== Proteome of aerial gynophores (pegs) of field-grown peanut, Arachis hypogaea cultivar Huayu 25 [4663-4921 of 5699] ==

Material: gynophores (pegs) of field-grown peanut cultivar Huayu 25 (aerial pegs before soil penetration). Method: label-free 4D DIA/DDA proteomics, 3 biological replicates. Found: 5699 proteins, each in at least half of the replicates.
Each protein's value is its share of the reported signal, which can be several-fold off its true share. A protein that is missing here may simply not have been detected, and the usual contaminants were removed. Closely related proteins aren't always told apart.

4663. Ahy_B06g083475 Peptidase A1 domain-containing protein: 4 ppm
4664. Ahy_A01g003757 Mps one binder kinase activator-like 1(predicted): 4 ppm
4665. Ahy_A01g000729 Alkaline ceramidase 3(predicted): 4 ppm
4666. Ahy_B03g063768 Pyr_redox_2 domain-containing protein: 4 ppm
4667. Ahy_A03g016994 glucomannan 4-beta-mannosyltransferase 2(predicted): 4 ppm
4668. Ahy_A07g031011 Cytochrome b561 and DOMON domain-containing protein (Fragment)(predicted): 4 ppm
4669. Ahy_B03g065801 PMEI domain-containing protein: 4 ppm
4670. Ahy_B05g074755 SKIP_SNW domain-containing protein: 4 ppm
4671. Ahy_B03g067580 WEB family protein, chloroplastic (Fragment)(predicted): 4 ppm
4672. Ahy_A07g035625 CRAL-TRIO domain-containing protein: 4 ppm
4673. Ahy_A07g031448 Polygalacturonase/glycoside hydrolase family protein(predicted): 4 ppm
4674. Ahy_B08g092490 TP53RK-binding protein(predicted): 4 ppm
4675. Ahy_A03g016181 Hydroxymethylbilane synthase: 4 ppm
4676. Ahy_A09g042246 Tubulin alpha chain: 4 ppm
4677. Ahy_A05g022905 Glutathione S-transferase(predicted): 4 ppm
4678. Ahy_A06g027398 ThiF domain-containing protein: 4 ppm
4679. Ahy_B01g051485 Abscisic acid receptor PYR1 (Fragment)(predicted): 4 ppm
4680. Ahy_A08g039124 zf-Tim10_DDP domain-containing protein: 4 ppm
4681. Ahy_B03g062450 Glutathione peroxidase: 4 ppm
4682. Ahy_A01g000644 ATP-dependent RNA helicase DDX23/PRP28(predicted): 3.9 ppm
4683. Ahy_A04g020315 D111/G-patch domain-containing protein(predicted): 3.9 ppm
4684. Ahy_B07g088716 GrpE protein homolog(predicted): 3.9 ppm
4685. Ahy_B03g063864 Exostosin domain-containing protein: 3.9 ppm
4686. Ahy_A01g002320 Phosphatidylinositol glycan anchor biosynthesis class U(predicted): 3.9 ppm
4687. Ahy_A04g017069 ENTH domain-containing protein: 3.9 ppm
4688. Ahy_A03g015527 Peroxisome biogenesis protein 22(predicted): 3.9 ppm, found in 2 of 3
4689. Ahy_A05g024219 X8 domain-containing protein: 3.9 ppm
4690. Ahy_A01g000819 cytochrome P450 77A1(predicted): 3.9 ppm
4691. Ahy_B09g098281 3-isopropylmalate dehydratase: 3.9 ppm
4692. Ahy_B06g082479 NADH dehydrogenase subunit 3: 3.9 ppm
4693. Ahy_A10g047855 RRM domain-containing protein: 3.9 ppm
4694. Ahy_A04g021549 Aldo_ket_red domain-containing protein: 3.9 ppm
4695. Ahy_A07g032173 H15 domain-containing protein: 3.9 ppm
4696. Ahy_A03g012604 Short-chain dehydrogenase TIC 32, chloroplastic(predicted): 3.9 ppm
4697. Ahy_A01g001695 Stress-response A/B barrel domain-containing protein UP3(predicted): 3.9 ppm
4698. Ahy_A05g024899 GPCR-type G protein 1(predicted): 3.9 ppm
4699. Ahy_A07g036644 AAA domain-containing protein: 3.9 ppm
4700. Ahy_A04g021029 Phosphoglycolate phosphatase: 3.9 ppm
4701. Ahy_B07g088065 PMR5N domain-containing protein: 3.9 ppm
4702. Ahy_A03g010684 Putative 3-hydroxyisobutyrate dehydrogenase-like 3, mitochondrial(predicted): 3.9 ppm
4703. Ahy_B04g068921 Terpene cyclase/mutase family member: 3.9 ppm
4704. Ahy_A06g030098 Exostosin domain-containing protein: 3.9 ppm
4705. Ahy_B02g059915 Xylosyltransferase 1-like protein(predicted): 3.9 ppm
4706. Ahy_A03g015013 Thioredoxin domain-containing protein(predicted): 3.9 ppm
4707. Ahy_A08g040755 zinc_ribbon_10 domain-containing protein: 3.8 ppm
4708. Ahy_B05g073765 GFO_IDH_MocA domain-containing protein: 3.8 ppm
4709. Ahy_A06g029473 small ribosomal subunit protein S13, mitochondrial(predicted): 3.8 ppm
4710. Ahy_A02g007260 AIG1-type G domain-containing protein: 3.8 ppm
4711. Ahy_A09g046723 Hydroxycinnamoyl-CoA:shikimate hydroxycinnamoyl transferase (Fragment)(predicted): 3.8 ppm
4712. Ahy_B05g077553 pentatricopeptide repeat-containing protein At1g26460, mitochondrial(predicted): 3.8 ppm
4713. Ahy_A07g034220 BZIP domain-containing protein: 3.8 ppm
4714. Ahy_A08g039499 AB hydrolase-1 domain-containing protein: 3.8 ppm
4715. Ahy_A07g031382 NAD(P)-bd_dom domain-containing protein: 3.8 ppm
4716. Ahy_A08g039642 Peroxidase: 3.8 ppm
4717. Ahy_A04g018866 Peroxidase: 3.8 ppm
4718. MED20 Mediator of RNA polymerase II transcription subunit 20: 3.8 ppm
4719. Ahy_A03g013219 Cytidine deaminase: 3.8 ppm
4720. Ahy_A01g003052 COQ9 domain-containing protein: 3.8 ppm
4721. Ahy_A01g003917 Fe2OG dioxygenase domain-containing protein: 3.8 ppm
4722. Ahy_A03g015574 Inhibitor I9 domain-containing protein: 3.8 ppm
4723. Ahy_A09g046617 DUF2921 family protein(predicted): 3.8 ppm
4724. Ahy_A04g018895 GAT domain-containing protein(predicted): 3.8 ppm
4725. Ahy_A05g024459 Glycosyltransferase: 3.8 ppm
4726. Ahy_B04g070298 Xyloglucan 6-xylosyltransferase(predicted): 3.8 ppm
4727. Ahy_A06g030848 A-kinase anchor protein 17B(predicted): 3.8 ppm
4728. Ahy_B09g095676 Mitochondrial inner membrane translocase subunit Tim17/Tim22/Tim23/peroxisomal protein PMP24(predicted): 3.8 ppm
4729. Ahy_B05g079689 mitochondrial outer membrane protein porin 2(predicted): 3.8 ppm
4730. Ahy_A03g012574 Gamma-ECS: 3.8 ppm
4731. Ahy_B01g052519 Chitinase: 3.8 ppm
4732. Ahy_A03g011358 Inositol 1,3,4-trisphosphate 5/6-kinase 4 isoform A(predicted): 3.8 ppm
4733. Ahy_A01g003480 protein FAM136A-like(predicted): 3.8 ppm
4734. Ahy_B06g085929 vacuolar protein sorting-associated protein 52 A(predicted): 3.8 ppm
4735. Ahy_B03g062124 Histidinol dehydrogenase: 3.7 ppm
4736. Ahy_A09g044064 Prefoldin subunit 4: 3.7 ppm
4737. Ahy_A01g000058 DUF4005 domain-containing protein: 3.7 ppm
4738. Ahy_A03g016619 Peptidylprolyl isomerase: 3.7 ppm
4739. Ahy_A04g017390 protein FLX-like 2(predicted): 3.7 ppm
4740. Ahy_B10g106202 Protein argonaute 4A-like(predicted): 3.7 ppm
4741. Ahy_A03g016734 Oxysterol-binding protein 8(predicted): 3.7 ppm
4742. Ahy_A05g022694 DhaL domain-containing protein: 3.7 ppm
4743. Ahy_B01g051872 Beta-glucosidase: 3.7 ppm
4744. Ahy_B02g060954 Tubulin beta chain: 3.7 ppm
4745. Ahy_A04g021420 Purple acid phosphatase: 3.7 ppm
4746. Ahy_Scaffold1g107331 Putative polyamine transporter isoform A(predicted): 3.7 ppm
4747. Ahy_B04g071111 DUF538 family protein(predicted): 3.7 ppm
4748. Ahy_A09g045654 Geranylgeranyl transferase type-2 subunit alpha 1 isoform A(predicted): 3.7 ppm
4749. Ahy_A09g042063 Cysteinyl-tRNA synthetase: 3.7 ppm
4750. Ahy_A02g005747 Prolycopene isomerase: 3.7 ppm
4751. Ahy_A07g037110 Fe2OG dioxygenase domain-containing protein(predicted): 3.7 ppm
4752. Ahy_B06g084678 major pollen allergen Ole e 1(predicted): 3.7 ppm
4753. Ahy_A01g001529 Hydroxyproline-rich glycoprotein family protein(predicted): 3.7 ppm
4754. Ahy_B05g079225 GDP-mannose 4,6-dehydratase: 3.7 ppm
4755. Ahy_B09g094685 UPF0481 protein At3g47200-like(predicted): 3.7 ppm
4756. Ahy_A10g047688 PDZ domain-containing protein: 3.7 ppm
4757. Ahy_A01g001767 Pectinesterase: 3.7 ppm
4758. Ahy_A06g027303 Plant/F25P12-18 protein(predicted): 3.7 ppm
4759. Ahy_B04g070777 Calcyclin-binding protein: 3.7 ppm
4760. Ahy_A08g037522 NTP_transferase domain-containing protein: 3.7 ppm
4761. Ahy_B03g064259 Serine/threonine-protein phosphatase: 3.7 ppm
4762. Ahy_B06g085069 MI domain-containing protein: 3.7 ppm
4763. Ahy_A03g016273 Protein arginine methyltransferase NDUFAF7: 3.6 ppm
4764. Ahy_B10g105481 ABC transporter B family member 19 isoform A(predicted): 3.6 ppm
4765. Ahy_B10g101241 2-nitropropane dioxygenase-like protein(predicted): 3.6 ppm
4766. Ahy_Scaffold1g107361 NmrA domain-containing protein: 3.6 ppm
4767. Ahy_B09g098891 Ras-related protein: 3.6 ppm
4768. Ahy_B01g055536 UBC core domain-containing protein: 3.6 ppm
4769. Ahy_A03g010371 HECT-type E3 ubiquitin transferase: 3.6 ppm
4770. Ahy_A06g028685 Pyridoxal kinase: 3.6 ppm
4771. Ahy_A05g022282 Guanine nucleotide exchange factor SPIKE 1(predicted): 3.6 ppm
4772. Ahy_B09g095444 Non-specific phospholipase: 3.6 ppm
4773. Ahy_B10g104818 Ultraviolet-B receptor UVR8 (Fragment)(predicted): 3.6 ppm
4774. Ahy_A01g000789 Arogenate dehydratase: 3.6 ppm
4775. Ahy_B02g059654 GLTP domain-containing protein: 3.6 ppm
4776. Ahy_B03g065432 Methyltransferase: 3.6 ppm
4777. Ahy_A03g011103 1,4-dihydroxy-2-naphthoyl-CoA synthase(predicted): 3.6 ppm
4778. Ahy_B03g068406 Plant/mmn10-180 protein(predicted): 3.6 ppm
4779. Ahy_B06g085819 pathogen-associated molecular patterns-induced protein A70(predicted): 3.6 ppm
4780. Ahy_A05g025661 Tetratricopeptide repeat protein 38: 3.6 ppm
4781. Ahy_B06g085334 Polyadenylate-binding protein-interacting protein 11(predicted): 3.6 ppm
4782. Ahy_A04g020627 Methyltransf_11 domain-containing protein: 3.6 ppm
4783. Ahy_B09g095495 PKS_ER domain-containing protein: 3.6 ppm
4784. Ahy_B05g073816 Cellulose synthase: 3.6 ppm
4785. Ahy_A03g014328 AB hydrolase-1 domain-containing protein: 3.6 ppm
4786. Ahy_B09g095232 Lactamase_B domain-containing protein: 3.6 ppm
4787. Ahy_B01g051390 Rhodanese domain-containing protein: 3.6 ppm
4788. Ahy_A04g018031 Protein METHYLENE BLUE SENSITIVITY 1(predicted): 3.5 ppm
4789. Ahy_A07g033345 WD_REPEATS_REGION domain-containing protein: 3.5 ppm
4790. Ahy_B03g062693 Purple acid phosphatase: 3.5 ppm
4791. Ahy_A07g034485 Mannan endo-1,4-beta-mannosidase: 3.5 ppm
4792. Ahy_A01g004665 Inosine triphosphate pyrophosphatase: 3.5 ppm
4793. Ahy_B10g101335 CSN8_PSD8_EIF3K domain-containing protein: 3.5 ppm
4794. Ahy_B01g052996 protein FAM136A-like(predicted): 3.5 ppm
4795. Ahy_B02g059705 Glycerol-3-phosphate dehydrogenase: 3.5 ppm
4796. Ahy_A09g044525 Tim44 domain-containing protein: 3.5 ppm
4797. Ahy_A04g019251 Alcohol dehydrogenase-like 3(predicted): 3.5 ppm
4798. Ahy_B09g100066 DnaJ like subfamily C member: 3.5 ppm
4799. Ahy_A06g026164 Peptidase_M41 domain-containing protein: 3.5 ppm
4800. Ahy_A03g016659 GUN4 domain-containing protein: 3.5 ppm
4801. Ahy_A06g027397 AB hydrolase-1 domain-containing protein: 3.5 ppm
4802. Ahy_A07g034281 Uroporphyrinogen-III synthase: 3.5 ppm
4803. Ahy_B01g051573 ZT_dimer domain-containing protein: 3.5 ppm
4804. KASIII-1 Beta-ketoacyl-ACP synthase III-1: 3.5 ppm
4805. Ahy_A03g015524 C3H1-type domain-containing protein(predicted): 3.5 ppm
4806. Ahy_Scaffold1g106785 CYCLIN domain-containing protein: 3.5 ppm
4807. Ahy_A01g002739 Elongation factor G, chloroplastic: 3.5 ppm
4808. Ahy_B05g077484 Photosystem II D2 protein (Fragment)(predicted): 3.5 ppm
4809. Ahy_A05g023645 Glycoside hydrolase family 1 protein(predicted): 3.5 ppm
4810. Ahy_A10g047817 Ribulose-phosphate 3-epimerase: 3.4 ppm
4811. Ahy_A05g023487 Nuclear pore complex protein GP210 isoform A(predicted): 3.4 ppm
4812. Ahy_B04g069241 Transmembrane 9 superfamily member: 3.4 ppm
4813. Ahy_B08g091745 RuBisCO large subunit-binding protein subunit beta, chloroplastic(predicted): 3.4 ppm
4814. Ahy_B01g052953 Metal transporter Nramp3 isoform A(predicted): 3.4 ppm
4815. Ahy_B03g068623 Nucleobase-ascorbate transporter 12(predicted): 3.4 ppm
4816. Ahy_A02g005813 MFS domain-containing protein: 3.4 ppm
4817. Ahy_B01g055215 Lipocln_cytosolic_FA-bd_dom domain-containing protein: 3.4 ppm
4818. Ahy_A09g042990 Putative G3BP-like protein isoform A(predicted): 3.4 ppm
4819. Ahy_B04g070343 Fe2OG dioxygenase domain-containing protein: 3.4 ppm
4820. Ahy_A03g013977 Shikimate O-hydroxycinnamoyltransferase(predicted): 3.4 ppm
4821. Ahy_B08g094371 Coatomer subunit zeta: 3.4 ppm
4822. Ahy_B01g054972 Hydrolase_4 domain-containing protein: 3.4 ppm
4823. Ahy_A05g024873 Cellulose synthase-like protein D3 (Fragment)(predicted): 3.4 ppm
4824. Ahy_B01g053907 Nudix hydrolase domain-containing protein: 3.4 ppm
4825. Ahy_B10g106467 Isoliquiritigenin 2'-O-methyltransferase isoform A(predicted): 3.4 ppm
4826. Ahy_B09g096110 unnamed product(predicted): 3.4 ppm
4827. Ahy_B03g063484 Protein HEAT INTOLERANT 4 isoform A(predicted): 3.4 ppm
4828. Ahy_B01g055779 Low-density receptor-like protein(predicted): 3.4 ppm
4829. Ahy_A02g005398 Epimerase domain-containing protein: 3.4 ppm
4830. Ahy_B06g080100 ANK_REP_REGION domain-containing protein: 3.4 ppm, found in 2 of 3
4831. Ahy_A09g043489 alpha-1,2-Mannosidase: 3.4 ppm
4832. Ahy_A01g004807 Peroxidase: 3.4 ppm
4833. Ahy_A09g045386 Ferulate-5-hydroxylase(predicted): 3.4 ppm
4834. Ahy_A04g021665 YTH domain-containing protein: 3.4 ppm
4835. Ahy_A02g004998 Pectinesterase: 3.4 ppm
4836. Ahy_A07g031484 vesicle-associated membrane protein 711-like(predicted): 3.3 ppm
4837. Ahy_A06g029721 Plant/MOJ10-14 protein(predicted): 3.3 ppm
4838. Ahy_A09g046491 Photosystem I psaH protein: 3.3 ppm
4839. Ahy_B03g066632 Phospholipase A1: 3.3 ppm
4840. Ahy_B04g070142 (1->3)-beta-glucan endohydrolase: 3.3 ppm
4841. Ahy_A08g040399 Amine oxidase: 3.3 ppm
4842. Ahy_A05g023037 Transket_pyr domain-containing protein: 3.3 ppm
4843. Ahy_B03g068184 Endochitinase PR4 (Fragment)(predicted): 3.3 ppm
4844. Ahy_B03g068683 Pectate lyase: 3.3 ppm
4845. Ahy_A10g050901 MFS domain-containing protein: 3.3 ppm
4846. Ahy_A03g011431 probable phosphoinositide phosphatase SAC9(predicted): 3.3 ppm
4847. Ahy_A08g037488 Protein FLOWERING LOCUS T (Fragment)(predicted): 3.3 ppm
4848. Ahy_B03g062433 BED-type domain-containing protein: 3.3 ppm
4849. Ahy_B07g088238 Fe2OG dioxygenase domain-containing protein: 3.3 ppm
4850. Ahy_A01g003737 t-SNARE coiled-coil homology domain-containing protein: 3.3 ppm
4851. Ahy_A07g031780 Alpha-soluble NSF attachment protein(predicted): 3.3 ppm
4852. Ahy_B01g053169 Thioredoxin domain-containing protein: 3.3 ppm
4853. Ahy_B10g103885 WD_REPEATS_REGION domain-containing protein: 3.3 ppm
4854. Ahy_B08g089084 Bac_surface_Ag domain-containing protein(predicted): 3.3 ppm
4855. Ahy_B08g094020 Carboxypeptidase: 3.3 ppm
4856. Ahy_B01g055663 Dynein light chain: 3.3 ppm
4857. Ahy_A09g041734 2-isopropylmalate synthase: 3.3 ppm
4858. Ahy_A10g048020 GGACT domain-containing protein: 3.3 ppm
4859. Ahy_A03g012916 NEDD8 ultimate buster 1 (Fragment)(predicted): 3.3 ppm
4860. Ahy_B01g057090 Importin N-terminal domain-containing protein: 3.3 ppm
4861. Ahy_B09g099949 66 kDa stress protein: 3.3 ppm
4862. Ahy_A09g043394 Protein kinase domain-containing protein: 3.3 ppm
4863. Ahy_B08g093586 NADH:ubiquinone reductase (non-electrogenic): 3.3 ppm
4864. Ahy_A07g037158 Non-specific serine/threonine protein kinase: 3.2 ppm
4865. Ahy_A03g016936 ABC transporter F family member 1(predicted): 3.2 ppm
4866. Ahy_A06g027550 Peroxygenase 2(predicted): 3.2 ppm
4867. Ahy_B08g089876 Cysteine proteinase inhibitor: 3.2 ppm
4868. Ahy_A01g001682 myosin-17(predicted): 3.2 ppm
4869. Ahy_A08g038202 Phosphatidylinositol 4-kinase alpha 1(predicted): 3.2 ppm
4870. Ahy_B10g101179 ALOG domain-containing protein: 3.2 ppm
4871. Ahy_A06g030638 Tyrosyl-tRNA synthetase: 3.2 ppm
4872. Ahy_A10g048330 Clp R domain-containing protein: 3.2 ppm
4873. Ahy_A03g014722 Putative glutathione S-transferase parC(predicted): 3.2 ppm
4874. Ahy_A08g037584 Cysteine protease-like protein(predicted): 3.2 ppm
4875. Ahy_A08g038465 RNA-binding protein CP33, chloroplastic(predicted): 3.2 ppm
4876. Ahy_A02g006241 AT-hook motif nuclear-localized protein: 3.2 ppm
4877. Ahy_A01g000008 WW domain-binding protein 11(predicted): 3.2 ppm
4878. Ahy_A07g035483 Histidinol-phosphatase: 3.2 ppm
4879. Ahy_A04g020900 CBBY-like protein isoform X1(predicted): 3.2 ppm
4880. Ahy_B05g078475 Amine oxidase: 3.2 ppm
4881. Ahy_B08g093409 Ras-related protein RABA1f(predicted): 3.2 ppm
4882. Ahy_A03g015743 Ubiquitin carboxyl-terminal hydrolase(predicted): 3.2 ppm
4883. Ahy_A07g035968 protein FLX-like 1 isoform X1(predicted): 3.2 ppm
4884. Ahy_B07g086431 J domain-containing protein: 3.2 ppm
4885. Ahy_B01g054815 SGNH_hydro domain-containing protein: 3.2 ppm
4886. Ahy_A08g040669 ethylene-insensitive protein 2(predicted): 3.2 ppm
4887. Ahy_B08g090028 prefoldin subunit 1(predicted): 3.2 ppm
4888. Ahy_Scaffold1g107378 FeS_assembly_P domain-containing protein: 3.2 ppm
4889. Ahy_B07g088844 GBF-interacting protein 1(predicted): 3.2 ppm
4890. Ahy_A01g000670 Nudix hydrolase domain-containing protein: 3.2 ppm
4891. Ahy_B01g051645 Phosphatidate cytidylyltransferase: 3.2 ppm
4892. Ahy_A03g015652 NEDD8-activating enzyme E1 regulatory subunit: 3.2 ppm
4893. Ahy_Scaffold1g106771 CRAL-TRIO domain-containing protein: 3.2 ppm
4894. Ahy_A09g042483 Low-temperature-induced 65 kDa protein(predicted): 3.2 ppm
4895. Ahy_B04g073739 protein LUTEIN DEFICIENT 5, chloroplastic isoform X1(predicted): 3.2 ppm
4896. Ahy_B09g098454 5'-nucleotidase: 3.1 ppm
4897. Ahy_A03g013826 UPF0301 protein(predicted): 3.1 ppm
4898. Ahy_A09g046308 Ubiquitin carboxyl-terminal hydrolase: 3.1 ppm, found in 2 of 3
4899. Ahy_A04g017099 Ribosomal_L2 domain-containing protein: 3.1 ppm
4900. Ahy_B09g094484 AB hydrolase-1 domain-containing protein: 3.1 ppm
4901. Ahy_A10g050249 Phosphoenolpyruvate carboxylase (Fragment)(predicted): 3.1 ppm
4902. Ahy_A03g011723 Receptor-like serine/threonine-protein kinase: 3.1 ppm
4903. Ahy_A01g004122 Actin-related protein 2/3 complex subunit: 3.1 ppm
4904. Ahy_Scaffold1g106690 FAD-binding PCMH-type domain-containing protein: 3.1 ppm
4905. Ahy_A10g047121 mRNA cap-binding protein: 3.1 ppm, found in 2 of 3
4906. Ahy_B06g085321 YL1_C domain-containing protein: 3.1 ppm
4907. Ahy_A05g021698 Endoglucanase: 3.1 ppm
4908. Ahy_A09g043279 Sieve element occlusion by forisome 1(predicted): 3.1 ppm
4909. Ahy_A03g015877 Putative DNA repair protein Rad52/59/22(predicted): 3.1 ppm
4910. Ahy_A02g005532 Ras-related protein RABC2a(predicted): 3.1 ppm
4911. Ahy_B01g054842 Peroxin-14: 3.1 ppm
4912. Ahy_B10g101757 ALBINO3-like protein 1, chloroplastic isoform A(predicted): 3.1 ppm
4913. Ahy_A03g016666 Putative beta-glucosidase(predicted): 3.1 ppm
4914. Ahy_B04g071937 Glycos_transf_1 domain-containing protein(predicted): 3.1 ppm
4915. Ahy_B03g061890 Pyruvate dehydrogenase E1 component subunit beta: 3.1 ppm
4916. Ahy_B05g074353 Putative acyl-activating enzyme 5, peroxisomal(predicted): 3.1 ppm
4917. Ahy_A04g020243 Zinc finger protein ZPR1(predicted): 3.1 ppm
4918. Ahy_A05g023096 Fe-S cluster assembly factor HCF101, chloroplastic(predicted): 3.1 ppm
4919. Ahy_Scaffold1g107042 Helicase ATP-binding domain-containing protein: 3.1 ppm
4920. Ahy_A03g014001 Vignain-like(predicted): 3.1 ppm
4921. Ahy_A02g009938 PKS_ER domain-containing protein: 3.1 ppm